Protein abundance in cultured primary spinal motor neurons from wild-type and SMA model mouse embryos [1-227 of 4999]

Motor neurons were isolated from E13.5 embryos of wild-type FVB/N mice and of the Taiwanese mouse model of spinal muscular atrophy, then cultured for 10 days. SMA results from too little survival motor neuron (SMN) protein and mainly kills lower motor neurons. Some cultures were exposed for 1 h to sodium pyruvate (a metabolic fuel), the antioxidant N-acetylcysteine, or menadione, which generates reactive oxygen species. This page pools all genotypes and treatments.

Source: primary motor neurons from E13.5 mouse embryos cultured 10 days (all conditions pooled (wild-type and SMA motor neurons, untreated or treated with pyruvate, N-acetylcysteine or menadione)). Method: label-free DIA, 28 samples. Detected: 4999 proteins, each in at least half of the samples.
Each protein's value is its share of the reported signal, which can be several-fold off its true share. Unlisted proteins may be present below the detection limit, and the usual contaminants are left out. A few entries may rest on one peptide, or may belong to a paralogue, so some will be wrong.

Tuba1c: 51000 ppm; Tubb4b: 31000 ppm; Actb/Actg1: 16000 ppm; Tubb2b: 12000 ppm; Hsp90ab1: 9200 ppm; Rps27a: 8800 ppm; Vim: 8100 ppm; Ckb: 8100 ppm; Ppia: 7800 ppm; Dpysl3: 6400 ppm; Calm1/Calm2/Calm3: 6100 ppm; Eef1a2: 6000 ppm; Dpysl2: 6000 ppm; Atp5f1b: 5900 ppm; Gapdh: 5600 ppm; Hspa8: 5500 ppm; H1-3: 5300 ppm; Mdh2: 5200 ppm; Atp5f1a: 5200 ppm; Ywhaz: 4800 ppm; H2bc7/H2bc3/Hist1h2bp: 4800 ppm; Ywhag: 4800 ppm; Fabp7: 4700 ppm; H1-4: 4600 ppm.
Psap: 4400 ppm; Ywhae: 4200 ppm; Slc25a5: 4100 ppm; Mdh1: 3900 ppm; Tubb6: 3900 ppm; Tubb5: 3700 ppm; Eef1a1: 3500 ppm; Aldoa: 3300 ppm; Crmp1: 3200 ppm; H4c1: 3100 ppm; Atp1a2: 3100 ppm; Prdx2: 2900 ppm; Actbl2: 2900 ppm; Ncam1: 2800 ppm; Cfl1: 2800 ppm; Gnb2: 2800 ppm; Slc25a4: 2700 ppm; Tuba1a: 2700 ppm; Prdx1: 2700 ppm; Stmn1: 2600 ppm; Pkm: 2500 ppm; Hsp90aa1: 2300 ppm; Tubb2a: 2300 ppm; H2ac4/H2ac6/H2ac7/…: 2300 ppm.
Ywhaq: 2300 ppm; Nme2: 2300 ppm; Pgk1: 2100 ppm; Hsp90b1: 2100 ppm; Basp1: 2100 ppm; Cs: 2100 ppm; Atp1a3: 2000 ppm; Uchl1: 2000 ppm; H3-5/H3-3a: 2000 ppm; Pdia3: 2000 ppm; Slc25a3: 2000 ppm; Cltc: 1900 ppm; Hnrnpa2b1: 1900 ppm; Cfl2: 1800 ppm; Eno1: 1800 ppm; Calr: 1800 ppm; H1-5: 1800 ppm; Armcx1: 1800 ppm; Fabp5: 1800 ppm; Atp5po: 1800 ppm; Gdi1: 1700 ppm; Hnrnpk: 1700 ppm; Mif: 1700 ppm; Eef2: 1700 ppm.
Ldha: 1700 ppm; Vdac1: 1600 ppm; Mapt: 1600 ppm; Hspe1: 1600 ppm; Rac3: 1500 ppm; Map2: 1500 ppm; Atp5pd: 1400 ppm; Dbi: 1400 ppm; Marcks: 1400 ppm; Ywhab: 1400 ppm; Ptms: 1400 ppm; Slc44a3: 1400 ppm; Prdx6: 1400 ppm; Gap43: 1400 ppm; Tpi1: 1400 ppm; Tuba4a: 1400 ppm; Map1b: 1400 ppm; Aco2: 1400 ppm; Tubb3: 1300 ppm; Hspa5: 1300 ppm; Ran: 1300 ppm; Ywhah: 1300 ppm; Pgam1: 1300 ppm; Gdi2: 1300 ppm.
Syn3: 1300 ppm; Cct3: 1300 ppm; Nme1: 1200 ppm; R3hdm2: 1200 ppm, seen in 27 of 28; Stxbp1: 1200 ppm; Dpysl5: 1200 ppm; Hnrnpa1: 1200 ppm; Rpsa: 1200 ppm; Vgf: 1200 ppm; Ldhb: 1200 ppm; Uba1: 1200 ppm; Gnao1: 1200 ppm; Vdac2: 1200 ppm; Ube2n: 1200 ppm; Sod1: 1200 ppm; Pgrmc1: 1100 ppm; Txn: 1100 ppm; Rps16: 1100 ppm; Rtn1: 1100 ppm; Vcp: 1100 ppm; Rab7a: 1100 ppm; Tpm3: 1100 ppm; Eif4a1: 1100 ppm; Fscn1: 1100 ppm.
Gnb1: 1100 ppm; Rab11b: 1100 ppm; Dstn: 1100 ppm; Rps18: 1100 ppm; Pebp1: 1100 ppm; Prdx5: 1000 ppm; Atp6v1b2: 1000 ppm; Atp6v1a: 1000 ppm; Pfn1: 1000 ppm; Hnrnpd: 1000 ppm; Got2: 1000 ppm; Atp5f1c: 1000 ppm; Rpl7: 1000 ppm; Atp1b1: 990 ppm; Psmc2: 970 ppm; Ctsd: 970 ppm; Cox4i1: 970 ppm; Gstm7: 970 ppm; Hspa9: 970 ppm; Pcbp2: 970 ppm; Rps25: 960 ppm; Canx: 960 ppm; Hspd1: 950 ppm; Wdr1: 950 ppm.
Rpl6: 940 ppm; Rpl7a: 930 ppm; Rdx: 930 ppm; Rpl22: 930 ppm; Atp1a1: 930 ppm; Ube2v2: 930 ppm; Idh1: 920 ppm; Vdac3: 920 ppm; Rps7: 910 ppm; Camk2b: 910 ppm; Rpl27a: 890 ppm; Flna: 890 ppm; Dpysl4: 880 ppm; Rplp0: 870 ppm; Ppp2r1a: 870 ppm; Rack1: 870 ppm; Rps6: 870 ppm; Rplp2: 860 ppm; Rpl35: 860 ppm; Aldh1l1: 860 ppm; Glud1: 850 ppm; Cct8: 850 ppm; Pabpc1: 840 ppm; Acat1: 840 ppm.
Eef1g: 840 ppm; Cct6a: 840 ppm; Tcp1: 830 ppm; Hnrnpa3: 820 ppm; Hnrnpu: 810 ppm; Atp5me: 810 ppm; Calb1: 810 ppm; Rps2: 800 ppm; Psma6: 800 ppm; Rps19: 800 ppm; Rpl5: 800 ppm; Ptges3: 800 ppm; Oxct1: 790 ppm; Uqcrc1: 790 ppm; Myh10: 780 ppm; Psma7: 770 ppm; Arhgdia: 770 ppm; Nsf: 770 ppm; Stip1: 760 ppm; Rps3a: 760 ppm; Atp6v0d1: 760 ppm; Tkt: 750 ppm; Aldoc: 750 ppm; Tmsb10: 750 ppm.
Ina: 750 ppm; Eno3: 750 ppm, seen in 19 of 28; Acot7: 740 ppm; H1-1: 740 ppm; Cox5a: 740 ppm; Dync1h1: 740 ppm; Rps14: 730 ppm; Rpl27: 730 ppm; Mapre1: 730 ppm; Rps3: 730 ppm; Flnb: 720 ppm; Ncl: 720 ppm; Rpl14: 720 ppm; Hint1: 720 ppm; Rps20: 720 ppm; Rhoa: 710 ppm; Lxn: 710 ppm; Arglu1: 710 ppm; Gng2: 710 ppm; Gpi: 710 ppm; Ddah1: 710 ppm; Ppp3ca: 710 ppm; Ap2b1: 700 ppm; Hspa4: 700 ppm.
Sacs: 700 ppm; Dynll2: 700 ppm; Psma4: 700 ppm; Anxa3: 690 ppm; Rps12: 690 ppm; Gpm6a: 690 ppm; Rps4x: 690 ppm; Ppp1cc: 690 ppm; Arf1: 690 ppm; Hnrnpc: 680 ppm; Crip2: 680 ppm.

Tubulins, cytoplasmic actin, the collapsin response mediator proteins (Dpysl2, Dpysl3, Crmp1) and stathmin rank near the top, as expected for neurons still extending axons in culture. Vimentin, brain fatty acid-binding protein (Fabp7) and the astrocytic Na+/K+-ATPase alpha-2 subunit are also prominent, suggesting that glial or progenitor cells accompany the motor neurons. Energy-metabolism enzymes such as creatine kinase B, ATP synthase subunits and malate dehydrogenases are abundant as well. Values are each protein's share of total measured intensity, not absolute amounts. The 28 samples derive from only 7 cultures (4 wild-type, 3 SMA), each split across the four treatment conditions, so they are not 28 independent animals.